== Metabolites in plasma of untrained men before sprint-interval cycling ==

Blood plasma was drawn from untrained young men just before a single sprint-interval session. The session was six 30-second all-out cycling bouts against a fixed resistance, separated by 4-minute recoveries, and meals were standardized over the preceding 24 hours. Polar metabolites and lipids were profiled by untargeted hydrophilic-interaction LC-MS with library-based annotation.

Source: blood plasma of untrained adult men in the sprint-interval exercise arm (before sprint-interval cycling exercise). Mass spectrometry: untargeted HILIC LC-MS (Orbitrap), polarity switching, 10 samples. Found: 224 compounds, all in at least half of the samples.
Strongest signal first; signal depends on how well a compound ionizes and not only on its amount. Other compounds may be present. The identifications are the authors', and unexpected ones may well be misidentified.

LPC 16:0; Betaine; Creatinine; Proline; D-Carnitine; SM 34:1;O2; LPC 18:0; Isoleucine; Urea; Creatine; LPC 18:2; Valine; Arginine; Stearic acid; CAR 2:0.
Oleic acid; SM 34:2;O2; 3-Methylhistidine; Testosterone sulfate; Uric acid; D-Tryptophan; PC 38:3; cis-4-Hydroxy-D-proline; 4-Methyl-2-oxopentanoic acid; Epiandrosterone sulfate; Lactic acid; Citrulline; PC O-36:5; LPC 20:4; SM 32:1;O2.
SM 36:2;O2; Pipecolic acid; Glutamine; PC 32:1; Ornithine; Lenticin; Glutamic acid; PC 16:0/16:0; Bilirubin; Linoleic acid; 1-Methylhistidine; Serine; Acetylcholine; PE O-18:1_20:4; ST 27:1;O;S.
CAR 3:0; Phenol sulfate; Guanidoacetic acid; Methionine sulfoxide; gamma-Linolenic acid; Glycochenodeoxycholic acid; Histidine; Homoserine; Succinic semialdehyde; p-Cresol sulfate; Prolylleucine; LPE 18:2; LPC 20:3/0:0; N6-Methyllysine; LPC 17:0.
Hippuric acid; LPA 16:0; 2,5-Dihydroxybenzenesulfonic acid; Phenylalanine; LPE 18:1; Kynurenine; Pyruvic acid; N6,N6,N6-Trimethyllysine; Taurine; Valerylcarnitine; LPC 14:0; CAR 4:0; FA 2:0; 4-Hydroxybutyric acid; Glycerophosphocholine.
Ergothioneine; Malic acid; Docosahexaenoic acid; 1-Aminocyclohexanecarboxylic acid; Phenylacetylglutamine; Methyl {[(2-oxo-2H-pyran-6-yl)carbonyl]amino}methanethioate; 4-Oxoproline; Arachidonic acid; Imidazolelactic acid; 1,5-Anhydroglucitol; Piperidine; CAR 10:0; trans-Aconitic acid; N6,N6-Dimethyllysine; Asparagine.
Glu-Gln; MG 18:0/0:0/0:0; CAR 8:0; Lysine; 3-Methylpyrazole; LPC O-16:0; Taurochenodeoxycholic acid; Tyrosine; Homoarginine; Glycocholic acid; LPA 18:1; N6-Methyladenosine; LPC 15:0/0:0; Glutaric acid; Myristic acid.
LPC O-18:1; Theophylline; N-Acetylcarnosine; LPE 20:4; 2-Oxoglutaric acid; 5,5-Dimethylhydantoin; Mesaconic acid; Cystine; Homostachydrine; 1-(Phenylsulfonyl)-1,2,3,4,6,10b-hexahydropyrimido[2,1-a]isoindol-6-one; N-Benzylformamide; Betonicine; Citraconic acid; Ribonolactone; Arachidic acid.
Phosphocholine; LPE 16:0; Glycine; DG 18:1_18:1; FA 20:1; 10-Hydroxydecanoic acid; Isocitric acid; Glycylproline; Methionine; Quinic acid; beta-Leucine; Phosphoric acid; 3-Hydroxybutyric acid; Ecgonine; 12-Hydroxystearic acid.
5-[4-(Phenylsulfonyl)phenyl]-1H-pyrazole; 16-Hydroxyhexadecanoic acid; 2-Aminoadipic acid; S-Methylcysteine S-oxide; Pseudouridine; Choline; Caffeine; N6-Acetyllysine; Hydroxyphenyllactic acid; Homocitrulline; CMPF; Xylose; FA 20:2; Citric acid; alpha-Tocopherol.
Methylimidazoleacetic acid; Pyroglutamic acid; FAHFA 27:2; Oleamide; Deoxycholic acid; Carnitine; 5-Methyluridine; 3-Aminobenzamide; 2-Oxobutyric acid; Prolinamide; Pyrrolidine; Glyceric acid; Pentacosanoic acid; FA 23:0; 4-Acetamidobutanoic acid.
2-Oxindole; beta-Alanine; 3-Hydroxyvaleric acid; Biliverdin; Salicylic acid; Oleoyl ethanolamide; 7-Methylguanine; Kynurenic acid; 5-Nitro-o-toluidine; Abietic acid; 6-Methyl[1,2,4]triazolo[4,3-b]pyridazin-8-ol; S-Methylmethionine; N-Acetylarginine; FA 26:1; S-Sulfocysteine.
ST 29:1;O;S; FA 17:0; beta-Muricholic acid; 1-(4-Fluorobenzyl)-4,5-dihydro-1H-1,2,3,4-tetrazole-5-thione; Indolepropionic acid; 5-Acetylamino-6-amino-3-methyluracil; ST 28:1;O;S; Palmitoleic acid; MG-H3; D-Phenyllactic acid; Gentisic acid; trans-3-Indoleacrylic acid; Indole-3-acetic acid; DG 16:0_24:6; Guaiacol sulfate.
CAR 6:0; Maltol sulfate; 7-Methylguanosine; 4-Quinolinecarboxylic acid; Decanoic acid; Xanthine; 3-Hydroxyphenylacetic acid; threo-3-Methylaspartic acid; 6-Hydroxycaproic acid; 2-Hydroxypyridine sulfate; N4-Acetylcytidine; FA 17:1; 2-Ethylhexanoic acid; 4-Indolecarbaldehyde; D-Alanyl-D-alanine.
1-Methyluric acid; 2-Hydroxyoctanoic acid; 4-Pyridoxic acid; Indoxyl sulfate; Vanillic acid; Cholic acid; Azelaic acid; Valeric acid; 2-Aminooctanoic acid; Pantothenic acid; Nipecotic acid; p-Toluenesulfonic acid; Xylenesulfonic acid; 4-Methoxyphenol sulfate.

Lysophosphatidylcholines, sphingomyelins, betaine, creatinine, proline and carnitine give the strongest signals, a typical plasma pattern. Stereochemistry is not resolved by this method, so D-labelled amino acids and carnitine most likely refer to the L forms.